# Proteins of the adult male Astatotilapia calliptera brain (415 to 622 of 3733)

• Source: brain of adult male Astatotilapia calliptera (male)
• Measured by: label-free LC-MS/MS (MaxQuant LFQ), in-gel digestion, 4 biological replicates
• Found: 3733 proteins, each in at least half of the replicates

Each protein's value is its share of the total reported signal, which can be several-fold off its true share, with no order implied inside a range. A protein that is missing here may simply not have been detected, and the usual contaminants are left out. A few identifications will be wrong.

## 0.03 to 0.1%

| symbol | name |
| --- | --- |
| abhd14b | abhydrolase domain containing |
| aclya | ATP citrate lyase |
| aco1 | aconitase 1 |
| ACTR2 | actin related protein 2 |
| akap12b | A kinase (PRKA) anchor prote |
| akr1b1.2 | aldose reductase-like |
| ALDH9A1 | aldehyde dehydrogenase fami |
| anxa5b | annexin A10 |
| atp5f1d | ATP synthase F1 subunit delta |
| bcan | brevican |
| BSN | bassoon presynaptic cytomatrix |
| cahz | carbonic anhydrase-like |
| CAMK2B | calcium/calmodulin-dependent pr |
| camk2d2 | calcium/calmodulin-dependent |
| carnmt1 | carnosine N-methyltransfera |
| cct7 | chaperonin containing TCP1, sub |
| ces3 | carboxylesterase 5A-like |
| cirbpb | cold inducible RNA binding p |
| citb | citron rho-interacting serine/thr |
| ckma | creatine kinase M-type |
| clta | clathrin light chain A |
| CNP | 2,3-cyclic nucleotide 3 phospho |
| cox6c | cytochrome c oxidase subunit 6C- |
| dars1 | aspartyl-tRNA synthetase 1 |
| ddb1 | damage specific DNA binding protei |
| dlg3 | discs, large homolog 3 (Drosoph |
| dnah7 | dynein axonemal heavy chain 7 |
| dnm1l | dynamin 1-like |
| dnpep | aspartyl aminopeptidase |
| dync1li1 | cytoplasmic dynein 1 light |
| ENSACLP00000008961.1 | glucosamine-6-phosphate deaminase 2 |
| ENSACLP00000018275.1 |  |
| ENSACLP00000019732.1 | acyl-CoA synthetase long chain family member 6 |
| ENSACLP00000024755.1 | doublecortin |
| ENSACLP00000027380.1 | lipocalin-like |
| ENSACLP00000032839.1 | hyaluronan binding protein 2 |
| ENSACLP00000033511.1 | eukaryotic translation initiation factor 5A-1-lik |
| ENSACLP00000036960.1 |  |
| ENSACLP00000041284.1 | carbonyl reductase |
| etfa | electron transfer flavoprotein |
| etfdh | electron transfer flavoprotein de |
| flot2b | flotillin-2 |
| fubp1 | far upstream element (FUSE) bin |
| glipr2l | GLI pathogenesis related 2 |
| glrx3 | glutaredoxin 3 |
| glsa | glutaminase kidney isoform, mi |
| GNAZ | G protein subunit alpha z |
| gng7 | guanine nucleotide-binding prot |
| gpm6aa | glycoprotein M6A |
| gstt1b | glutathione S-transferase the |
| hadhb | hydroxyacyl-CoA dehydrogenase |
| hapln1a | hyaluronan and proteoglycan |
| hk1 | hexokinase 1 |
| hsd17b10 | hydroxysteroid 17-beta dehyd |
| hsdl1 | hydroxysteroid dehydrogenase |
| hspa9 | heat shock protein family A (H |
| IGLON5 | IgLON family member 5 |
| ivd | isovaleryl-CoA dehydrogenase |
| kcnj11l | CD59 glycoprotein-like |
| kctd4 | potassium channel tetramerizat |
| lcp1 | lymphocyte cytosolic protein 1 |
| lgalslb | lectin, galactoside-binding |
| lmnb2 | lamin B2 |
| MACF1 | microtubule actin crosslinking |
| madd | MAP-kinase activating death domai |
| map6a | microtubule associated protein |
| mapre2 | microtubule associated prote |
| marcksl1b | MARCKS-related protein-li |
| mccc2 | methylcrotonoyl-CoA carboxylas |
| mdh1ab | malate dehydrogenase, cytopl |
| me2 | malic enzyme 2 |
| mut | methylmalonyl-CoA mutase |
| mylpfa | myosin regulatory light chain 2, |
| nars1 | asparaginyl-tRNA synthetase 1 |
| ndufa9a | NADH:ubiquinone oxidoreducta |
| ndufb10 | NADH:ubiquinone oxidoreductas |
| ndufb9 | NADH:ubiquinone oxidoreductase |
| nrcama | neuronal cell adhesion molec |
| nup205 | nucleoporin 205 |
| ogt.1 | O-linked N-acetylglucosamine ( |
| opcml | opioid-binding protein/cell adh |
| pafah1b3 | platelet-activating factor |
| pcca | propionyl-CoA carboxylase subu |
| pccb | propionyl-CoA carboxylase subu |
| pcmt | protein-L-isoaspartate (D-aspa |
| pdha1a | pyruvate dehydrogenase E1 co |
| pdxkb | pyridoxal kinase-like |
| phb2a | prohibitin-2-like |
| plp1a | myelin proteolipid protein-like |
| pogzb | pogo transposable element deri |
| ppa1b | inorganic pyrophosphatase-lik |
| ppib | peptidylprolyl isomerase B |
| ppt1 | palmitoyl-protein thioesterase 1 |
| prep | prolyl endopeptidase-like |
| proza | venom prothrombin activator po |
| psat1 | phosphoserine aminotransferase |
| psma2 | proteasome 20S subunit alpha 2 |
| psma3 | proteasome 20S subunit alpha 3 |
| psmb1 | proteasome 20S subunit beta 1 |
| psmb2 | proteasome 20S subunit beta 2 |
| psmb5 | proteasome subunit beta type-5 |
| psmc1a | proteasome 26S subunit, ATPase 1 |
| psmc3 | proteasome 26S subunit, ATPase |
| psmc4 | proteasome 26S subunit, ATPase |
| psmc6 | proteasome 26S subunit, ATPas |
| psmd12 | proteasome 26S subunit, non-AT |
| psmd13 | proteasome 26S subunit, non-ATP |
| psmd3 | proteasome 26S subunit, non-ATPase |
| qdpra | quinoid dihydropteridine reductas |
| rab3b | ras-related protein Rab-3B-li |
| rbp1.1 | retinol-binding protein 1-li |
| reep5 | receptor accessory protein 5 |
| rpsa | ribosomal protein SA |
| sccpdha.1 | saccharopine dehydrogenase |
| si:ch211-137a8.4 |  |
| si:dkey-28b4.8 | sarcoplasmic/endoplas |
| SLC12A2 | solute carrier family 12 mem |
| SLC44A1 | choline transporter-like prot |
| slc4a4a | solute carrier family 4 memb |
| slc6a17 | solute carrier family 6 mem |
| slmapb | sarcolemmal membrane-associate |
| sort1a | sortilin-like |
| st13 | ST13 Hsp70 interacting protein |
| stx1a | syntaxin-1A-like |
| stxbp1a | syntaxin binding protein 1 |
| suclg1 | succinate-CoA ligase alpha su |
| syn1 | synapsin I |
| timm29 | translocase of inner mitochond |
| tln1 | talin 1 |
| tollip | toll interacting protein |
| tomm70a | translocase of outer mitocho |
| txndc17 | thioredoxin domain containi |
| uqcrc2a | ubiquinol-cytochrome c reduc |
| wdr37 | WD repeat domain 37 |

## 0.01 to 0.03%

| gene | name |
| --- | --- |
| add3a | gamma-adducin-like |
| ap2s1 | adaptor related protein compl |
| atic | 5-aminoimidazole-4-carboxamide r |
| atp5f1e | ATP synthase F1 subunit eps |
| bckdha | branched chain keto acid dehydr |
| camk2g2 | calcium/calmodulin-dependen |
| ccdc136b | coiled-coil domain containin |
| copa | coatomer protein complex subunit |
| coro1cb | coronin, actin binding protei |
| cox5aa | cytochrome c oxidase subunit 5 |
| cox6b1 | cytochrome c oxidase subunit 6 |
| cpne2 | copine 2 |
| ctnna2 | catenin alpha 2 |
| dbn1 | drebrin 1 |
| dhrs11a | dehydrogenase/reductase 11 |
| dpp3 | dipeptidyl peptidase 3 |
| ehd3 | EH domain-containing protein 3 |
| eif4h | eukaryotic translation initiation |
| ENSACLP00000000771.1 | receptor-type tyrosine-protein phosphatase N2-like |
| ENSACLP00000001322.1 |  |
| ENSACLP00000006796.1 |  |
| ENSACLP00000032864.1 | complement C3-like |
| flna | filamin A, alpha (actin bindin |
| gipc1 | GIPC PDZ domain containing fam |
| gna11a | guanine nucleotide-binding pro |
| gnb4b | G protein subunit beta 4 |
| hibadhb | 3-hydroxyisobutyrate dehydro |
| hmgb1a | high mobility group protein B |
| HNRNPA0 | heterogeneous nuclear ribonucle |
| hspa4l | heat shock protein family A ( |
| ktn1 | kinectin 1 |
| lancl2 | LanC like 2 |
| lta4h | leukotriene A4 hydrolase |
| mccc1 | methylcrotonoyl-CoA carboxyla |
| mpc2 | mitochondrial pyruvate carrier |
| myo5aa | myosin VAa |
| ndufa10 | NADH:ubiquinone oxidoreductase |
| ndufa7 | NADH:ubiquinone oxidoreductas |
| ndufv2 | NADH:ubiquinone oxidoreductas |
| nectin1b | nectin cell adhesion molecul |
| oat | ornithine aminotransferase |
| opa1 | OPA1 mitochondrial dynamin lik |
| otub1b | OTU deubiquitinase, ubiquitin al |
| pdha1b | pyruvate dehydrogenase E1 alph |
| pea15 | proliferation and apoptosis ad |
| PLCB1 | phospholipase C beta 1 |
| plxna3 | plexin A3 |
| porb | NADPH--cytochrome P450 reductas |
| ppm1e | protein phosphatase, Mg2+/Mn2+ |
| prdx1 | peroxiredoxin-1 |
| PSMA4 | proteasome 20S subunit alpha 4 |
| psmb3 | proteasome 20S subunit beta 3 |
| psmc5 | proteasome 26S subunit, ATPase |
| psmd6 | proteasome 26S subunit, non-AT |
| psmd7 | proteasome 26S subunit, non-AT |
| pvalb6 | parvalbumin-7-like |
| pvalb7 | parvalbumin-7-like |
| rab15 | RAB15, member RAS oncogene fa |
| RAB3A | RAB3A, member RAS oncogene fa |
| rab3c | RAB3C, member RAS oncogene fa |
| RAC3 | ras-related C3 botulinum toxin |
| ralaa | ras-related protein Ral-A |
| samm50l | SAMM50 sorting and assembly m |
| scg2b | secretogranin-2-like |
| slc25a12 | calcium-binding mitochondri |
| syngr3a | synaptogyrin 3 |
| tbcb | tubulin folding cofactor B |
| tgm1l1 | transglutaminase 1 |
| trim2b | tripartite motif-containing p |
| tsn | translin |
| txnrd3 | thioredoxin reductase 1, cyto |
| uqcrb | ubiquinol-cytochrome c reduct |
| zgc:158423 | solute carrier family 3 me |
| zgc:194578 | epsin-1-like |